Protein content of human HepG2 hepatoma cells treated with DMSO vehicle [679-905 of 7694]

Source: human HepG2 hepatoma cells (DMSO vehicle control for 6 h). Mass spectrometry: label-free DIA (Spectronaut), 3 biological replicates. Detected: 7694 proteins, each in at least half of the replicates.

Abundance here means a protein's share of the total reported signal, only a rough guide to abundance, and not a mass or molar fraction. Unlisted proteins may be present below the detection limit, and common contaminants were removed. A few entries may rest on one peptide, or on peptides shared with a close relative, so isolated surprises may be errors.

Proteasome subunit beta type-4 (PSMB4) | 240 ppm
Glutathione S-transferase LANCL1 (LANCL1) | 230 ppm
KH domain-containing, RNA-binding, signal transduction-associated protein 1 (KHDRBS1) | 230 ppm
Microtubule-associated protein RP/EB family member 1 (MAPRE1) | 230 ppm
Bifunctional 3'-phosphoadenosine 5'-phosphosulfate synthase 1 (PAPSS1) | 230 ppm
Ras-related protein Rap-1b (RAP1B) | 230 ppm
Phenylalanine--tRNA ligase beta subunit (FARSB) | 230 ppm
2,4-dienoyl-CoA reductase [(3E)-enoyl-CoA-producing], mitochondrial (DECR1) | 230 ppm
DnaJ homolog subfamily B member 11 (DNAJB11) | 230 ppm
Kinesin-1 heavy chain (KIF5B) | 230 ppm
Mitotic checkpoint protein BUB3 (BUB3) | 230 ppm
Calcyclin-binding protein (CACYBP) | 230 ppm
RuvB-like 1 (RUVBL1) | 230 ppm
Thyroid hormone receptor-associated protein 3 (THRAP3) | 230 ppm
Eukaryotic translation initiation factor 1A, X-chromosomal (EIF1AX) | 230 ppm
Aminoacyl tRNA synthase complex-interacting multifunctional protein 2 (AIMP2) | 230 ppm
Isochorismatase domain-containing protein 1 (ISOC1) | 230 ppm
Tubulin beta-6 chain (TUBB6) | 230 ppm
Sideroflexin-1 (SFXN1) | 230 ppm
Histone H2A type 2-C (H2AC20/H2AC18) | 230 ppm
Sterol-4-alpha-carboxylate 3-dehydrogenase, decarboxylating (NSDHL) | 230 ppm
Nucleosome assembly protein 1-like 1 (NAP1L1) | 230 ppm
Beta-1-syntrophin (SNTB1) | 230 ppm
Electrogenic aspartate/glutamate antiporter SLC25A13, mitochondrial (SLC25A13) | 230 ppm
Surfeit locus protein 4 (SURF4) | 230 ppm
Histone deacetylase complex subunit SAP18 (SAP18) | 230 ppm
Epidermal growth factor receptor kinase substrate 8-like protein 2 (EPS8L2) | 230 ppm
Thioredoxin-like protein 1 (TXNL1) | 230 ppm
Ladinin-1 (LAD1) | 230 ppm
Ubiquitin carboxyl-terminal hydrolase 9X (USP9X) | 220 ppm
Stalled ribosome sensor GCN1 (GCN1) | 220 ppm
26S proteasome regulatory subunit 6A (PSMC3) | 220 ppm
D-dopachrome decarboxylase (DDT) | 220 ppm
Methionine--tRNA ligase, cytoplasmic (MARS1) | 220 ppm
Heterogeneous nuclear ribonucleoprotein A0 (HNRNPA0) | 220 ppm
Dihydrolipoyl dehydrogenase, mitochondrial (DLD) | 220 ppm
Polyglutamine-binding protein 1 (PQBP1) | 220 ppm
Small COPII coat GTPase SAR1A (SAR1A) | 220 ppm
Desmoplakin (DSP) | 220 ppm
Glutamine--tRNA ligase (QARS1) | 220 ppm
Heterogeneous nuclear ribonucleoprotein H3 (HNRNPH3) | 220 ppm
Leucine-rich repeat-containing protein 47 (LRRC47) | 220 ppm
Bifunctional glutamate/proline--tRNA ligase (EPRS1) | 220 ppm
Arginine--tRNA ligase, cytoplasmic (RARS1) | 220 ppm
Myosin-9 (MYH9) | 220 ppm
Mitochondrial-processing peptidase subunit beta (PMPCB) | 220 ppm
Protein LYRIC (MTDH) | 220 ppm
14-3-3 protein theta (YWHAQ) | 220 ppm
Aminoacylase-1 (ACY1) | 220 ppm
Proteasome subunit alpha type-3 (PSMA3) | 220 ppm
Lanosterol 14-alpha demethylase (CYP51A1) | 220 ppm
Eukaryotic translation initiation factor 3 subunit J (EIF3J) | 220 ppm
Probable ATP-dependent RNA helicase DDX6 (DDX6) | 220 ppm
Insulin-like growth factor 2 mRNA-binding protein 2 (IGF2BP2) | 220 ppm
Valine--tRNA ligase (VARS1) | 220 ppm
Proteasomal ubiquitin receptor ADRM1 (ADRM1) | 220 ppm
Hexokinase-2 (HK2) | 220 ppm
Dihydrolipoyllysine-residue acetyltransferase component of pyruvate dehydrogenase complex, mitochondrial (DLAT) | 220 ppm
Programmed cell death 6-interacting protein (PDCD6IP) | 210 ppm
Heterogeneous nuclear ribonucleoprotein U-like protein 2 (HNRNPUL2) | 210 ppm
Serine--tRNA ligase, cytoplasmic (SARS1) | 210 ppm
Cytosolic acyl coenzyme A thioester hydrolase (ACOT7) | 210 ppm
NADH-ubiquinone oxidoreductase 75 kDa subunit, mitochondrial (NDUFS1) | 210 ppm
MICOS complex subunit MIC60 (IMMT) | 210 ppm
Ribonuclease inhibitor (RNH1) | 210 ppm
E3 ubiquitin-protein ligase RNF169 (RNF169) | 210 ppm
Nucleosome assembly protein 1-like 4 (NAP1L4) | 210 ppm
General transcription factor II-I (GTF2I) | 210 ppm
Sec1 family domain-containing protein 1 (SCFD1) | 210 ppm
Charged multivesicular body protein 4b (CHMP4B) | 210 ppm
Peroxisomal bifunctional enzyme (EHHADH) | 210 ppm
Ataxin-2-like protein (ATXN2L) | 210 ppm
Acyl-CoA synthetase short-chain family member 3, mitochondrial (ACSS3) | 210 ppm
4-hydroxyphenylpyruvate dioxygenase (HPD) | 210 ppm
Importin-5 (IPO5) | 210 ppm
26S proteasome regulatory subunit 10B (PSMC6) | 210 ppm
Ubiquitin-like protein NEDD8 (NEDD8) | 210 ppm
Calponin-2 (CNN2) | 210 ppm
Trifunctional purine biosynthetic protein adenosine-3 (GART) | 210 ppm
Heat shock protein 105 kDa (HSPH1) | 210 ppm
Actin-related protein 8 (ACTR8) | 210 ppm
CLIP-associating protein 1 (CLASP1) | 210 ppm
Cytochrome c oxidase subunit 7A2, mitochondrial (COX7A2) | 210 ppm
RNA-binding protein with serine-rich domain 1 (RNPS1) | 200 ppm
Tyrosine--tRNA ligase, cytoplasmic (YARS1) | 200 ppm
Pyruvate carboxylase, mitochondrial (PC) | 200 ppm
Glyoxalase domain-containing protein 4 (GLOD4) | 200 ppm
Histidine--tRNA ligase, cytoplasmic (HARS1) | 200 ppm
26S proteasome non-ATPase regulatory subunit 3 (PSMD3) | 200 ppm
Protein transport protein Sec61 subunit alpha isoform 1 (SEC61A1) | 200 ppm
Nicotinamide phosphoribosyltransferase (NAMPT) | 200 ppm
Mesencephalic astrocyte-derived neurotrophic factor (MANF) | 200 ppm
Stomatin-like protein 2, mitochondrial (STOML2) | 200 ppm
Septin-2 (SEPTIN2) | 200 ppm
Pseudouridylate synthase TRUB1 (TRUB1) | 200 ppm
Transmembrane emp24 domain-containing protein 10 (TMED10) | 200 ppm
Transportin-1 (TNPO1) | 200 ppm
Leukotriene A-4 hydrolase (LTA4H) | 200 ppm
Very-long-chain 3-oxoacyl-CoA reductase (HSD17B12) | 200 ppm
Methylcrotonoyl-CoA carboxylase beta chain, mitochondrial (MCCC2) | 200 ppm
AP-2 complex subunit beta (AP2B1) | 200 ppm
Coatomer subunit beta (COPB1) | 200 ppm
Serine hydrolase RBBP9 (RBBP9) | 200 ppm
Acylamino-acid-releasing enzyme (APEH) | 200 ppm
26S proteasome non-ATPase regulatory subunit 13 (PSMD13) | 200 ppm
Dihydropteridine reductase (QDPR) | 200 ppm
Phosphomannomutase 2 (PMM2) | 200 ppm
Tubulin alpha-3C chain (TUBA3C/TUBA3D) | 200 ppm
Nuclear pore complex protein Nup93 (NUP93) | 200 ppm
Aminoacyl tRNA synthase complex-interacting multifunctional protein 1 (AIMP1) | 200 ppm
SUMO-activating enzyme subunit 2 (UBA2) | 200 ppm
Alanine aminotransferase 2 (GPT2) | 200 ppm
Regulator of nonsense transcripts 1 (UPF1) | 200 ppm
Guanine nucleotide-binding protein G(I)/G(S)/G(T) subunit beta-2 (GNB2) | 200 ppm
Proteasome inhibitor PI31 subunit (PSMF1) | 200 ppm
Uroporphyrinogen decarboxylase (UROD) | 200 ppm
Large ribosomal subunit protein eL39 (RPL39/RPL39P5) | 200 ppm
Protein SGT1 homolog (SUGT1) | 190 ppm
Ubiquitin-conjugating enzyme E2 K (UBE2K) | 190 ppm
Tether containing UBX domain for GLUT4 (ASPSCR1) | 190 ppm
Glutaredoxin-3 (GLRX3) | 190 ppm
Rho GTPase-activating protein 1 (ARHGAP1) | 190 ppm
Putative HLA class I histocompatibility antigen, alpha chain H (HLA-H) | 190 ppm
Src substrate cortactin (CTTN) | 190 ppm
Thiosulfate sulfurtransferase (TST) | 190 ppm
ATP-dependent RNA helicase DDX1 (DDX1) | 190 ppm
Transmembrane emp24 domain-containing protein 5 (TMED5) | 190 ppm
Long-chain-fatty-acid--CoA ligase 5 (ACSL5) | 190 ppm
ATP-dependent RNA helicase DDX19A (DDX19A) | 190 ppm
Acetyl-coenzyme A synthetase 2-like, mitochondrial (ACSS1) | 190 ppm
E3 SUMO-protein ligase ZBED1 (ZBED1) | 190 ppm
DnaJ homolog subfamily A member 1 (DNAJA1) | 190 ppm
Serine/threonine-protein phosphatase PP1-alpha catalytic subunit (PPP1CA) | 190 ppm
Plectin (PLEC) | 190 ppm
Splicing factor 3A subunit 3 (SF3A3) | 190 ppm
NADH dehydrogenase [ubiquinone] 1 alpha subcomplex subunit 13 (NDUFA13) | 190 ppm
Ribosomal RNA small subunit methyltransferase NEP1 (EMG1) | 190 ppm
Saccharopine dehydrogenase-like oxidoreductase (SCCPDH) | 190 ppm
26S proteasome non-ATPase regulatory subunit 2 (PSMD2) | 190 ppm
Calcium load-activated calcium channel (TMCO1) | 190 ppm
Aldehyde dehydrogenase family 3 member A2 (ALDH3A2) | 190 ppm
LRP chaperone MESD (MESD) | 190 ppm
RNA-binding protein 8A (RBM8A) | 190 ppm
A-kinase anchor protein 17A (AKAP17A) | 190 ppm
Glycylpeptide N-tetradecanoyltransferase 1 (NMT1) | 190 ppm
Threonine--tRNA ligase 1, cytoplasmic (TARS1) | 190 ppm
ATP synthase F(0) complex subunit f, mitochondrial (ATP5MF) | 190 ppm
Homogentisate 1,2-dioxygenase (HGD) | 190 ppm
Serine/arginine-rich splicing factor 9 (SRSF9) | 190 ppm
Spectrin alpha chain, non-erythrocytic 1 (SPTAN1) | 190 ppm
Ras GTPase-activating-like protein IQGAP1 (IQGAP1) | 190 ppm
Vacuolar protein sorting-associated protein 35 (VPS35) | 180 ppm
Dipeptidyl peptidase 4 (DPP4) | 180 ppm
Mitochondrial carrier homolog 2 (MTCH2) | 180 ppm
U1 small nuclear ribonucleoprotein C (SNRPC) | 180 ppm
Histone H1.10 (H1-10) | 180 ppm
Microtubule cross-linking factor 2 (MTCL2) | 180 ppm
Caldesmon (CALD1) | 180 ppm
Ubiquitin thioesterase OTUB1 (OTUB1) | 180 ppm
Phosphoacetylglucosamine mutase (PGM3) | 180 ppm
Non-selective voltage-gated ion channel VDAC3 (VDAC3) | 180 ppm
Serine/threonine-protein phosphatase PP1-beta catalytic subunit (PPP1CB) | 180 ppm
ATP-binding cassette sub-family F member 1 (ABCF1) | 180 ppm
Splicing factor 3A subunit 1 (SF3A1) | 180 ppm
DNA mismatch repair protein Msh6 (MSH6) | 180 ppm
Calcium-regulated heat-stable protein 1 (CARHSP1) | 180 ppm
Asialoglycoprotein receptor 1 (ASGR1) | 180 ppm
Probable ATP-dependent RNA helicase DDX27 (DDX27) | 180 ppm
Erlin-2 (ERLIN2) | 180 ppm
F-actin-capping protein subunit alpha-2 (CAPZA2) | 180 ppm
Guanine nucleotide-binding protein G(I)/G(S)/G(T) subunit beta-1 (GNB1) | 180 ppm
NADH dehydrogenase [ubiquinone] flavoprotein 1, mitochondrial (NDUFV1) | 180 ppm
NADH dehydrogenase [ubiquinone] 1 beta subcomplex subunit 10 (NDUFB10) | 180 ppm
Prolyl 4-hydroxylase subunit alpha-1 (P4HA1) | 180 ppm
Succinate--CoA ligase [GDP-forming] subunit beta, mitochondrial (SUCLG2) | 180 ppm
PEST proteolytic signal-containing nuclear protein (PCNP) | 180 ppm
Peroxisomal trans-2-enoyl-CoA reductase (PECR) | 180 ppm
ATP-binding cassette sub-family D member 3 (ABCD3) | 180 ppm
5'-3' exoribonuclease 2 (XRN2) | 180 ppm
Histone deacetylase 1 (HDAC1) | 180 ppm
TAR DNA-binding protein 43 (TARDBP) | 180 ppm
General vesicular transport factor p115 (USO1) | 180 ppm
Casein kinase II subunit alpha (CSNK2A1) | 180 ppm
Probable U3 small nucleolar RNA-associated protein 11 (UTP11) | 180 ppm
Peptidyl-prolyl cis-trans isomerase FKBP4 (FKBP4) | 180 ppm
Lysosome-associated membrane glycoprotein 1 (LAMP1) | 180 ppm
Dynein light chain 1, cytoplasmic (DYNLL1) | 180 ppm
Sterol carrier protein 2 (SCP2) | 180 ppm
V-type proton ATPase catalytic subunit A (ATP6V1A) | 180 ppm
Ras-related protein Rab-14 (RAB14) | 180 ppm
28 kDa heat- and acid-stable phosphoprotein (PDAP1) | 180 ppm
14-3-3 protein eta (YWHAH) | 180 ppm
Transcription elongation factor A protein 1 (TCEA1) | 180 ppm
Superoxide dismutase [Mn], mitochondrial (SOD2) | 180 ppm
Aspartyl aminopeptidase (DNPEP) | 180 ppm
Putative RNA-binding protein Luc7-like 1 (LUC7L) | 180 ppm
Proteasome subunit beta type-5 (PSMB5) | 180 ppm
Adenosine 5'-monophosphoramidase HINT1 (HINT1) | 180 ppm
Treacle protein (TCOF1) | 180 ppm
Far upstream element-binding protein 1 (FUBP1) | 180 ppm
Phosphoribosylformylglycinamidine synthase (PFAS) | 180 ppm
Small ribosomal subunit protein eS4, Y isoform 1 (RPS4Y1) | 180 ppm
Large ribosomal subunit protein P2 (RPLP2) | 180 ppm
Glycine dehydrogenase (decarboxylating), mitochondrial (GLDC) | 180 ppm
Eukaryotic translation initiation factor 3 subunit E (EIF3E) | 180 ppm
AP-1 complex subunit mu-1 (AP1M1) | 180 ppm
Chromobox protein homolog 3 (CBX3) | 170 ppm
Eukaryotic translation initiation factor 4E (EIF4E) | 170 ppm
Microtubule-associated protein 4 (MAP4) | 170 ppm
PDZ domain-containing protein 8 (PDZD8) | 170 ppm
Small nuclear ribonucleoprotein E (SNRPE) | 170 ppm
Serine/threonine-protein kinase PAK 2 (PAK2) | 170 ppm
Formimidoyltransferase-cyclodeaminase (FTCD) | 170 ppm
Small ribosomal subunit protein mS34 (MRPS34) | 170 ppm
Cytoplasmic aconitate hydratase (ACO1) | 170 ppm
Splicing factor 3B subunit 6 (SF3B6) | 170 ppm
Methylmalonate-semialdehyde/malonate-semialdehyde dehydrogenase [acylating], mitochondrial (ALDH6A1) | 170 ppm
Guanidinoacetate N-methyltransferase (GAMT) | 170 ppm
Complement C3 (C3) | 170 ppm
BolA-like protein 2 (BOLA2) | 170 ppm
Hepatoma-derived growth factor-related protein 2 (HDGFL2) | 170 ppm
Acyl-protein thioesterase 1 (LYPLA1) | 170 ppm
Ras-related protein Rab-2A (RAB2A) | 170 ppm
Mitochondrial import receptor subunit TOM34 (TOMM34) | 170 ppm
DnaJ homolog subfamily C member 8 (DNAJC8) | 170 ppm
Succinate dehydrogenase [ubiquinone] flavoprotein subunit, mitochondrial (SDHA) | 170 ppm
Translin (TSN) | 170 ppm